**Protein abundance in human TC-32 Ewing sarcoma cells carrying an uninduced EWSR1-FLI1 shRNA (1 to 342 of 5143)**

TC-32 is an EWSR1-FLI1-positive Ewing sarcoma cell line. The fusion is an aberrant ETS transcription factor that binds GGAA repeats. These cells contain a doxycycline-inducible shRNA against the fusion, and this material was grown without doxycycline, so the fusion remains expressed.

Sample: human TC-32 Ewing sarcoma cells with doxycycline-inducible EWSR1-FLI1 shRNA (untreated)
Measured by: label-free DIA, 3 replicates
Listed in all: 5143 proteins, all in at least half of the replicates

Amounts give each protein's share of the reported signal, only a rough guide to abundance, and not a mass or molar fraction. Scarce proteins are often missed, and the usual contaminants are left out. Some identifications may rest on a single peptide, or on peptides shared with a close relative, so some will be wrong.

VIM: 2.1%; GAPDH: 1.8%; HSPA8: 1.6%; EEF2: 1.3%; FLNA: 1.2%; PKM: 1.2%; ENO1: 1.1%; HSPD1: 0.82%; FASN: 0.8%; ACTBL2: 0.74%; DPYSL2: 0.67%; FH: 0.61%; LDHA: 0.58%; UBA1: 0.57%; HSP90AB1: 0.56%; HNRNPU: 0.55%; HNRNPK: 0.52%; MYH9: 0.51%; H4C1: 0.51%; HNRNPA2B1: 0.5%; VCP: 0.5%.
ALDOA: 0.48%; HSP90AA1: 0.45%; ATP5F1B: 0.43%; PRKDC: 0.42%; TUBB: 0.38%; PLEC: 0.37%; HSP90B1: 0.37%; LMNA: 0.35%; NPM1: 0.35%; DYNC1H1: 0.35%; YBX1: 0.35%; HSPA5: 0.34%; CALR: 0.34%; DHX9: 0.33%; EEF1G: 0.33%; PGK1: 0.33%; CLTC: 0.33%; RACK1: 0.32%; ANXA1: 0.31%; GSTP1: 0.31%; RPSA: 0.3%.
NCL: 0.3%; TKT: 0.29%; ATP5F1A: 0.29%; TPI1: 0.29%; AHNAK: 0.28%; RPS3: 0.28%; HSPA9: 0.28%; VDAC1: 0.28%; TRAP1: 0.28%; PFN1: 0.27%; RPL4: 0.26%; YWHAE: 0.26%; SLC3A2: 0.26%; RPS8: 0.26%; CCDC25: 0.25%; HUWE1: 0.25%; TLN1: 0.24%; RPL3: 0.24%; TCP1: 0.24%; EPRS1: 0.24%; RPL7A: 0.23%.
TRIM28: 0.23%; XRCC5: 0.23%; SRP68: 0.23%; HNRNPL: 0.23%; PDIA3: 0.23%; XRCC6: 0.22%; HSPH1: 0.22%; YWHAZ: 0.22%; CCT3: 0.22%; HNRNPM: 0.22%; PRDX1: 0.22%; PPIA: 0.21%; ANXA2: 0.21%; PHGDH: 0.21%; RPL7: 0.21%; TUBB1: 0.21%; RAN: 0.21%; CANX: 0.21%; PTBP1: 0.21%; LDHB: 0.21%; EIF4A1: 0.21%.
PIK3AP1: 0.2%; KPNB1: 0.2%; PRDX6: 0.2%; CCT8: 0.2%; RPS2: 0.19%; ACLY: 0.19%; AHCY: 0.19%; RPL6: 0.19%; HSPA4: 0.19%; DNAH8: 0.19%; RPL9: 0.19%; DDX21: 0.19%; MDH2: 0.18%; EPB41L2: 0.18%; SEPTIN10: 0.18%; CCT2: 0.18%; CCT7: 0.18%; CCT4: 0.18%; RPS3A: 0.18%; GANAB: 0.17%; CAD: 0.17%.
CD99: 0.17%; ABCF1: 0.17%; CFL1: 0.17%; RPS4X: 0.17%; ILF3: 0.17%; NONO: 0.16%; MTHFD1: 0.16%; AARS1: 0.16%; RNF213: 0.16%; QARS1: 0.16%; ATIC: 0.15%; PCBP1: 0.15%; LTA4H: 0.15%; PCBP2: 0.15%; MINPP1: 0.15%; IQGAP1: 0.15%; SFPQ: 0.15%; HSPB1: 0.15%; CCT5: 0.15%; ACTN4: 0.15%; SPTBN1: 0.15%.
LRPPRC: 0.14%; EEF1D: 0.14%; HSPA4L: 0.14%; RPS15: 0.14%; ANXA6: 0.14%; UBE2L3: 0.14%; GLG1: 0.14%; LCP1: 0.14%; SERBP1: 0.14%; RPL5: 0.14%; SND1: 0.14%; RPS14: 0.14%; POTEI: 0.14%; RPL18: 0.14%; PPA1: 0.14%; FSCN1: 0.14%; RPS18: 0.14%; RPL12: 0.14%; MATR3: 0.14%; KHSRP: 0.13%; HNRNPD: 0.13%.
RPL8: 0.13%; PGD: 0.13%; G6PD: 0.13%; CSE1L: 0.13%; RPS19: 0.13%; RPS5: 0.13%; RPL13: 0.13%; MSN: 0.13%; RPL23: 0.13%; IGF2BP1: 0.13%; GPI: 0.13%; STIP1: 0.12%; GDI2: 0.12%; RPS6: 0.12%; MAPRE1: 0.12%; VARS1: 0.12%; XPO1: 0.12%; SPTAN1: 0.12%; VCL: 0.12%; MED14: 0.12%; RPS7: 0.12%.
EXOC1: 0.12%; IPO5: 0.12%; RPS17: 0.12%; RPS13: 0.12%; RPLP1: 0.11%; RPL23A: 0.11%; EIF3A: 0.11%; HSD17B10: 0.11%; HNRNPC: 0.11%; RPL15: 0.11%; RNH1: 0.11%; VDAC2: 0.11%; FAM98B: 0.11%; MCM3: 0.11%; FUBP1: 0.11%; PDIA6: 0.11%; RPL30: 0.11%; MCM5: 0.11%; EIF4G1: 0.11%; RPL14: 0.11%; IARS1: 0.1%.
RPL27A: 0.1%; H1-5: 0.1%; MAP4: 0.1%; PCNA: 0.1%; G3BP1: 0.1%; PPP2R1A: 0.1%; PGAM1: 0.1%; MAT2A: 0.1%; SLC12A2: 0.1%; MCM2: 0.1%; PRDX2: 0.1%; TAGLN2: 0.1%; LARS1: 0.1%; CCT6A: 0.1%; RPL27: 0.1%; MCM7: 0.1%; METAP2: 0.099%; PA2G4: 0.099%; TUFM: 0.099%; RNGTT: 0.099%; ILF2: 0.098%.
PRPF8: 0.098%; FLNB: 0.098%; RPL17: 0.098%; DPYSL5: 0.097%; CAND1: 0.097%; PEBP1: 0.096%; SNRNP200: 0.096%; CLIC1: 0.096%; FKBP4: 0.096%; TUBB3: 0.095%; PARP1: 0.094%; SYNCRIP: 0.093%; PRKCSH: 0.093%; PSAT1: 0.093%; DDX5: 0.093%; LMNB1: 0.092%; RPL11: 0.092%; ARHGDIA: 0.091%; YWHAQ: 0.091%; PTMA: 0.09%; PDIA4: 0.09%.
VPS13A: 0.09%; PHB1: 0.089%; SUPT16H: 0.089%; AP2A1: 0.088%; SF3B3: 0.088%; RPS9: 0.088%; ANXA5: 0.087%; RTN4: 0.087%; RPS11: 0.086%; PAICS: 0.086%; RNPEP: 0.086%; CES1: 0.086%; EIF3B: 0.086%; SSB: 0.086%; RPS16: 0.085%; MCM4: 0.085%; RPL22: 0.085%; MDH1: 0.085%; P4HB: 0.084%; PHB2: 0.084%; PRDX3: 0.083%.
DBN1: 0.082%; RPN1: 0.081%; IMPDH2: 0.081%; HNRNPH1: 0.081%; CAP1: 0.081%; CS: 0.081%; UAP1: 0.081%; RPS15A: 0.081%; HSP90AB4P: 0.081%; PFKP: 0.08%; COPA: 0.08%; NARS1: 0.08%; RPS23: 0.08%; CAPRIN1: 0.079%; EXOSC3: 0.079%; HNRNPA1: 0.079%; EIF5A: 0.079%; EEF1A1: 0.079%; RPL31: 0.079%; RPL10A: 0.079%; RPL19: 0.079%.
GART: 0.079%; YWHAB: 0.078%; EEF1B2: 0.077%; HDLBP: 0.077%; RPS25: 0.077%; PSMA1: 0.077%; GCN1: 0.076%; WDR1: 0.075%; CD2BP2: 0.075%; TRIM4: 0.074%; GARS1: 0.074%; NES: 0.074%; TUBA1C: 0.074%; PTGES3: 0.073%; CKAP4: 0.073%; TPR: 0.073%; CTSD: 0.073%; NASP: 0.073%; HNRNPA3: 0.072%; UCHL1: 0.072%; SRSF1: 0.072%.
SHMT2: 0.072%; RPL18A: 0.072%; MCM6: 0.072%; PSMD2: 0.071%; RPL10: 0.071%; UTP3: 0.071%; U2AF2: 0.071%; CACYBP: 0.071%; RRBP1: 0.071%; TUBB6: 0.071%; HDGF: 0.07%; NAP1L1: 0.07%; DDX17: 0.07%; THRAP3: 0.07%; CRIP2: 0.069%; YWHAG: 0.069%; APEX1: 0.069%; SSRP1: 0.069%; YWHAH: 0.068%; PABPC1: 0.068%; FDPS: 0.068%.
IARS2: 0.068%; EZR: 0.067%; CCAR2: 0.067%; HADHA: 0.067%; HNRNPUL1: 0.066%; LMBRD1: 0.066%; FLNC: 0.066%; ESD: 0.066%; DARS1: 0.065%; HNRNPF: 0.065%; TPM3: 0.065%; SPTA1: 0.065%; SF3B1: 0.065%; PREX1: 0.064%; PDCD6IP: 0.064%; RPL13A: 0.063%; TARS1: 0.063%; CALM1: 0.062%; ANP32E: 0.062%; IDH1: 0.062%; GMPS: 0.062%.
DHX15: 0.062%; PLCB4: 0.061%; RPN2: 0.061%; ACTR2: 0.061%; RPL36: 0.061%; ACTN1: 0.061%.

Vimentin is the most abundant protein, ahead of GAPDH, which marks a strongly mesenchymal cytoskeleton. Fatty acid synthase and fumarate hydratase also rank unusually high.